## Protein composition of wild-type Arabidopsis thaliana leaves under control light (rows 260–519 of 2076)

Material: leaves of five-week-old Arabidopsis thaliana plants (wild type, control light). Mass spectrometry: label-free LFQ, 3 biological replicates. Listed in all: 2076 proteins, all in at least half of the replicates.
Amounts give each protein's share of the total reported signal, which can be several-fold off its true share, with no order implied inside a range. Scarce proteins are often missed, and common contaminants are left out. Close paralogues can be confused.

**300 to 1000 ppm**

| Gene | Protein name |
| --- | --- |
| ACO1 | Aconitate hydratase 1 |
| ACO3 | Aconitate hydratase 3, mitochondrial |
| ACR11 | ACT domain-containing protein ACR11 |
| ADF3 | Actin-depolymerizing factor 3 |
| ADG2 | Glucose-1-phosphate adenylyltransferase large subunit 1, chloroplastic |
| ADH2 | Alcohol dehydrogenase class-3 |
| AED3 | Aspartyl protease AED3 |
| ALDH11A3 | NADP-dependent glyceraldehyde-3-phosphate dehydrogenase |
| ALEU | Thiol protease aleurain |
| ANN1 | Annexin D1 |
| AOC2 | Allene oxide cyclase 2, chloroplastic |
| AOR | NADPH-dependent alkenal/one oxidoreductase, chloroplastic |
| APS1 | ATP sulfurylase 1, chloroplastic |
| ASP5 | Aspartate aminotransferase, chloroplastic |
| At1g09310 | T31J12.3 protein |
| At1g13930 | Nodulin-related protein 2 |
| At1g29660 | GDSL esterase/lipase At1g29660 |
| At1g29670 | GDSL esterase/lipase At1g29670 |
| At1g52740 | Probable histone H2A variant 3 |
| At1g57720 | Probable elongation factor 1-gamma 2 |
| At1g67280 | Probable lactoylglutathione lyase, chloroplastic |
| At1g68590 | Small ribosomal subunit protein cS23z |
| At1g70730 | Probable phosphoglucomutase, cytoplasmic 2 |
| At1g73230 | Nascent polypeptide-associated complex subunit beta |
| At1g75040 | Pathogenesis-related protein 5 |
| At1g78830 | EP1-like glycoprotein 2 |
| At1g78850 | EP1-like glycoprotein 3 |
| At2g20360 | NADH dehydrogenase [ubiquinone] 1 alpha subcomplex subunit 9, mitochondrial |
| At2g30620/At1g06760 | Histone H1.2 |
| At3g02730 | Thioredoxin F1, chloroplastic |
| At3g07460 | Uncharacterized protein At3g07460 |
| At3g08740 | Elongation factor P (EF-P) family protein |
| At3g26450 | Major latex protein, putative |
| At3g52300 | ATP synthase subunit d, mitochondrial |
| At3g62310/At2g47250 | Probable pre-mRNA-splicing factor ATP-dependent RNA helicase DEAH2 |
| At3g63540 | Thylakoid lumenal 19 kDa protein, chloroplastic |
| At4g02530 | Thylakoid lumenal 16.5 kDa protein, chloroplastic |
| At4g10480 | Nascent polypeptide-associated complex subunit alpha-like protein 4 |
| At4g27700 | Rhodanese-like domain-containing protein 14, chloroplastic |
| At5g02240 | Uncharacterized protein At5g02240 |
| At5g08300 | Succinate--CoA ligase [ADP-forming] subunit alpha-1, mitochondrial |
| At5g13450 | ATP synthase subunit O, mitochondrial |
| At5g20160 | AT5g20160/F5O24_50 |
| At5g24490 | 30S ribosomal protein |
| At5g39570 | Uncharacterized protein At5g39570 |
| At5g58330 | Malate dehydrogenase [NADP], chloroplastic |
| At5g66530 | glucose-6-phosphate 1-epimerase |
| ATJ3 | Chaperone protein dnaJ 3 |
| ATPC | ATP synthase subunit gamma, mitochondrial |
| atpI | ATP synthase subunit a, chloroplastic |
| AVP1 | Pyrophosphate-energized vacuolar membrane proton pump 1 |
| BGLU18 | Beta-D-glucopyranosyl abscisate beta-glucosidase |
| BIP1 | Heat shock 70 kDa protein BIP1 |
| BIP2 | Heat shock 70 kDa protein BIP2 |
| BOU | Mitochondrial carnitine/acylcarnitine carrier-like protein |
| BSD2 | Protein BUNDLE SHEATH DEFECTIVE 2, chloroplastic |
| BTF3 | Basic transcription factor 3 |
| CABIN1 | Calcineurin-binding protein 1 |
| CAS | Calcium sensing receptor, chloroplastic |
| CATHB3 | Cathepsin B-like protease 3 |
| CCH | Copper transport protein CCH |
| CDC48A/CDC48E/CDC48D | Cell division control protein 48 homolog A |
| CHLP | Geranylgeranyl diphosphate reductase, chloroplastic |
| clpP1 | Chloroplastic ATP-dependent Clp protease proteolytic subunit 1 |
| CML50 | Probable calcium-binding protein CML50 |
| COR15A | Protein COLD-REGULATED 15A, chloroplastic |
| COR15B | Protein COLD-REGULATED 15B, chloroplastic |
| CP33 | RNA-binding protein CP33, chloroplastic |
| CPEFG | Elongation factor G, chloroplastic |
| CPN10-2 | 10 kDa chaperonin 2, chloroplastic |
| CPN60 | Chaperonin CPN60, mitochondrial |
| CPX1 | Coproporphyrinogen-III oxidase 1, chloroplastic |
| CRD1 | Magnesium-protoporphyrin IX monomethyl ester [oxidative] cyclase, chloroplastic |
| CRT1 | Calreticulin-1 |
| CYFBP | Fructose-1,6-bisphosphatase, cytosolic |
| CYP18-3 | Peptidyl-prolyl cis-trans isomerase CYP18-3 |
| CYP38 | Peptidyl-prolyl cis-trans isomerase CYP38, chloroplastic |
| CYP74A | Allene oxide synthase, chloroplastic |
| CYSC1 | Bifunctional L-3-cyanoalanine synthase/cysteine synthase C1, mitochondrial |
| DGR2 | Protein DUF642 L-GALACTONO-1,4-LACTONE-RESPONSIVE GENE 2 |
| DHAR1 | Glutathione S-transferase DHAR1, mitochondrial |
| DHAR3 | Glutathione S-transferase DHAR3, chloroplastic |
| DTC | Mitochondrial dicarboxylate/tricarboxylate transporter DTC |
| EMB1241 | GrpE protein homolog |
| EMB3003 | Dihydrolipoyllysine-residue acetyltransferase component 5 of pyruvate dehydrogenase complex, chloroplastic |
| ENODL2 | Early nodulin-like protein 2 |
| F13I12.120 | Thylakoid soluble phosphoprotein |
| FBA5 | Fructose-bisphosphate aldolase 5, cytosolic |
| FKBP16-3 | Peptidyl-prolyl cis-trans isomerase FKBP16-3, chloroplastic |
| FTSH5 | ATP-dependent zinc metalloprotease FTSH 5, chloroplastic |
| GAD2 | Glutamate decarboxylase 2 |
| GBSS1 | Granule-bound starch synthase 1, chloroplastic/amyloplastic |
| GDH3 | Glycine cleavage system H protein 3, mitochondrial |
| GGAT2 | Glutamate--glyoxylate aminotransferase 2 |
| GLDP2 | Glycine dehydrogenase (decarboxylating) 2, mitochondrial |
| GLN1-3 | Glutamine synthetase cytosolic isozyme 1-3 |
| GLX1 | Lactoylglutathione lyase GLX1 |
| GLYK | D-glycerate 3-kinase, chloroplastic |
| GLYR1 | Glyoxylate/succinic semialdehyde reductase 1 |
| GRF10 | 14-3-3-like protein GF14 epsilon |
| GRF3 | 14-3-3-like protein GF14 psi |
| GRF6 | 14-3-3-like protein G-BOX factor 14 lambda |
| GRF9 | 14-3-3-like protein GF14 mu |
| GSA1 | Glutamate-1-semialdehyde 2,1-aminomutase 1, chloroplastic |
| GSH1 | Glutamate--cysteine ligase, chloroplastic |
| GSTF6 | Glutathione S-transferase F6 |
| GSTU19 | Glutathione S-transferase U19 |
| HBP1 | At1g17100 |
| HCF136 | Photosystem II stability/assembly factor HCF136, chloroplastic |
| HEME1 | Uroporphyrinogen decarboxylase 1, chloroplastic |
| HHL1 | Protein HHL1, chloroplastic |
| HSP70-3 | Heat shock 70 kDa protein 3 |
| HSP70-7 | Heat shock 70 kDa protein 7, chloroplastic |
| HSP90-5 | Heat shock protein 90-5, chloroplastic |
| HSP90-7 | Endoplasmin homolog |
| HTR2/At5g65350 | Histone H3.1 |
| IMDH1 | 3-isopropylmalate dehydrogenase 1, chloroplastic |
| IPS1 | Inositol-3-phosphate synthase isozyme 1 |
| KAS1 | 3-oxoacyl-[acyl-carrier-protein] synthase I, chloroplastic |
| LAP1 | Leucine aminopeptidase 1 |
| LEA26 | At2g44060 |
| LHCB4.3 | Chlorophyll a-b binding protein CP29.3, chloroplastic |
| LPD1 | Dihydrolipoyl dehydrogenase 1, mitochondrial |
| LTA2 | Dihydrolipoyllysine-residue acetyltransferase component 4 of pyruvate dehydrogenase complex, chloroplastic |
| MDAR1 | Monodehydroascorbate reductase 1, peroxisomal |
| MET1 | Protein MET1, chloroplastic |
| METK3 | S-adenosylmethionine synthase 3 |
| MOD1 | Enoyl-[acyl-carrier-protein] reductase [NADH], chloroplastic |
| MORF9 | Multiple organellar RNA editing factor 9, chloroplastic |
| MP3 | Probable steroid-binding protein 3 |
| MPH1 | Protein MAINTENANCE OF PSII UNDER HIGH LIGHT 1 |
| MPPbeta | Probable mitochondrial-processing peptidase subunit beta, mitochondrial |
| MRH10.13 | HAD superfamily, subfamily IIIB acid phosphatase |
| MS2 | 5-methyltetrahydropteroyltriglutamate--homocysteine methyltransferase 2 |
| MTHFR1 | Methylenetetrahydrofolate reductase (NADH) 1 |
| NADP-ME2 | NADP-dependent malic enzyme 2 |
| NDPK2 | Nucleoside diphosphate kinase II, chloroplastic |
| NDPK3 | Nucleoside diphosphate kinase III, chloroplastic/mitochondrial |
| NIR1 | Ferredoxin--nitrite reductase, chloroplastic |
| NIT3 | Nitrilase 3 |
| OEP6 | At3g63160 |
| OVA4 | Tryptophan--tRNA ligase, chloroplastic/mitochondrial |
| P23-1 | Co-chaperone protein p23-1 |
| PAA1 | Proteasome subunit alpha type-6-A |
| PAP3 | Probable plastid-lipid-associated protein 3, chloroplastic |
| PAP6 | Plastid-lipid-associated protein 6, chloroplastic |
| PATL1 | Patellin-1 |
| PCAP1 | Plasma membrane-associated cation-binding protein 1 |
| PDX11 | Pyridoxal 5'-phosphate synthase subunit PDX1.1 |
| PDX13 | Pyridoxal 5'-phosphate synthase subunit PDX1.3 |
| PER34 | Peroxidase 34 |
| petD | Cytochrome b6-f complex subunit 4 |
| PGK3 | Phosphoglycerate kinase 3, cytosolic |
| PGMP | Phosphoglucomutase, chloroplastic |
| PHS2 | Alpha-glucan phosphorylase 2, cytosolic |
| PIP2-1 | Aquaporin PIP2-1 |
| PLDALPHA1 | Phospholipase D alpha 1 |
| PME3 | Pectinesterase/pectinesterase inhibitor 3 |
| PORC | Protochlorophyllide reductase C, chloroplastic |
| PPC2 | Phosphoenolpyruvate carboxylase 2 |
| PRF2 | Profilin-2 |
| PRXIIB | Peroxiredoxin-2B |
| PSAN | Photosystem I reaction center subunit N, chloroplastic |
| PSB27-1 | Photosystem II repair protein PSB27-H1, chloroplastic |
| PSB28 | Photosystem II reaction center PSB28 protein, chloroplastic |
| PSB33 | Rieske (2Fe-2S) domain-containing protein |
| PTAC16 | Protein PLASTID TRANSCRIPTIONALLY ACTIVE 16, chloroplastic |
| RABD2C/RABD2B | Ras-related protein RABD2c |
| RACK1A | Small ribosomal subunit protein RACK1z |
| RBG2 | Glycine-rich RNA-binding protein 2, mitochondrial |
| RBG8 | Glycine-rich RNA-binding protein 8 |
| RGGC | RGG repeats nuclear RNA binding protein C |
| RGP2 | UDP-arabinopyranose mutase 2 |
| RIDA | Reactive Intermediate Deaminase A, chloroplastic |
| RPL10 | Large ribosomal subunit protein uL10c |
| RPL13 | Large ribosomal subunit protein uL13c |
| RPL13AA | Large ribosomal subunit protein uL13z |
| RPL13B | Large ribosomal subunit protein eL13z |
| rpl14 | Large ribosomal subunit protein uL14c |
| RPL15 | Large ribosomal subunit protein uL15c |
| rpl16 | Large ribosomal subunit protein uL16c |
| RPL17 | Large ribosomal subunit protein bL17c |
| RPL18 | Large ribosomal subunit protein uL18c |
| RPL19A | Large ribosomal subunit protein eL19x |
| rpl2-A | Large ribosomal subunit protein uL2cz/uL2cy |
| rpl22 | Large ribosomal subunit protein uL22c |
| RPL22B | Large ribosomal subunit protein eL22z |
| RPL24 | Large ribosomal subunit protein uL24c |
| RPL24A | Large ribosomal subunit protein eL24z |
| RPL27 | Large ribosomal subunit protein bL27c |
| RPL27C | Large ribosomal subunit protein eL27x |
| RPL30C/RPL30A | Large ribosomal subunit protein eL30x |
| RPL31 | Large ribosomal subunit protein bL31c |
| RPL31B/RPL31A/RPL31C | Large ribosomal subunit protein eL31y |
| RPL32A | Large ribosomal subunit protein eL32z |
| RPL34B/RPL34A/RPL34C | Large ribosomal subunit protein eL34y |
| RPL35AB | Large ribosomal subunit protein eL33z |
| RPL37AC/RPL37AB | Large ribosomal subunit protein eL43y |
| RPL3A | Large ribosomal subunit protein uL3c |
| RPL4 | Large ribosomal subunit protein uL4c |
| RPL4A | Large ribosomal subunit protein uL4z |
| RPL5 | Large ribosomal subunit protein uL5c |
| RPL6 | Large ribosomal subunit protein uL6c |
| RPL7B | Large ribosomal subunit protein uL30y |
| RPL9 | Large ribosomal subunit protein bL9c |
| RPP1B | Large ribosomal subunit protein P1z |
| RPP1C | Large ribosomal subunit protein P1y |
| RPP2A | Large ribosomal subunit protein P2z |
| RPP2B | Large ribosomal subunit protein P2y |
| RPP3B | Large ribosomal subunit protein P3y |
| RPS10 | Small ribosomal subunit protein uS10c |
| rps11 | Small ribosomal subunit protein uS11c |
| RPS11A/RPS11B | Small ribosomal subunit protein uS17z |
| RPS13B | Small ribosomal subunit protein uS15y |
| RPS15AA | Small ribosomal subunit protein uS8z/uS8w |
| RPS16-1 | Small ribosomal subunit protein bS16cy |
| RPS17 | Small ribosomal subunit protein uS17c |
| RPS17B | Small ribosomal subunit protein eS17y |
| rps19 | Small ribosomal subunit protein uS19c |
| RPS21C | Small ribosomal subunit protein eS21y |
| RPS24B | Small ribosomal subunit protein eS24y |
| RPS25B | Small ribosomal subunit protein eS25y |
| RPS26B/RPS26C/RPS26A | Small ribosomal subunit protein eS26z |
| RPS27AC/RPS27AB/RPS27AA/… | Ubiquitin-ribosomal protein eS31x fusion protein |
| RPS2B/RPS2A | Small ribosomal subunit protein uS5y/uS5u/uS5v |
| RPS3A | Small ribosomal subunit protein uS3z |
| RPS3AA | Small ribosomal subunit protein eS1z |
| RPS3AB | Small ribosomal subunit protein eS1y |
| rps4 | Small ribosomal subunit protein uS4c |
| rps5 | Small ribosomal subunit protein uS5c |
| RPS5A | Small ribosomal subunit protein uS7z |
| RPS5B | Small ribosomal subunit protein uS7y |
| RPS6 | Small ribosomal subunit protein bS6c |
| rps7-A | Small ribosomal subunit protein uS7cz/uS7cy |
| RPS7A | Small ribosomal subunit protein eS7z |
| RPS7B | Small ribosomal subunit protein eS7y |
| RPS7C | Small ribosomal subunit protein eS7x |
| rps8 | Small ribosomal subunit protein uS8c |
| RPS9 | Small ribosomal subunit protein uS9c |
| RRF | Ribosome-recycling factor, chloroplastic |
| SAHH2 | Adenosylhomocysteinase 2 |
| SAM1 | S-adenosylmethionine synthase 1 |
| SHM4 | Serine hydroxymethyltransferase 4 |
| SIR | Assimilatory sulfite reductase (ferredoxin), chloroplastic |
| STIC2 | Nucleoid-associated protein At2g24020, chloroplastic |
| STR4 | Rhodanese-like domain-containing protein 4, chloroplastic |
| TIG | Trigger factor-like protein TIG, Chloroplastic |
| TIP2-1 | Aquaporin TIP2-1 |
| TL17 | Thylakoid lumenal 17.4 kDa protein, chloroplastic |
| TL29 | Thylakoid lumenal 29 kDa protein, chloroplastic |
| TSB1/TSB2 | Tryptophan synthase beta chain 1, chloroplastic |
| TUBB5 | Tubulin beta-5 chain |
| TUBB7 | Tubulin beta-7 chain |
| UBA1 | Ubiquitin-activating enzyme E1 1 |
| VDAC1 | Mitochondrial outer membrane protein porin 1 |
| VDAC3 | Mitochondrial outer membrane protein porin 3 |
| VHA-B1 | V-type proton ATPase subunit B1 |
| VHA-E1 | V-type proton ATPase subunit E1 |
| VTE3 | 2-methyl-6-phytyl-1,4-hydroquinone methyltransferase, chloroplastic |
| YCF54 | Protein YCF54, chloroplastic |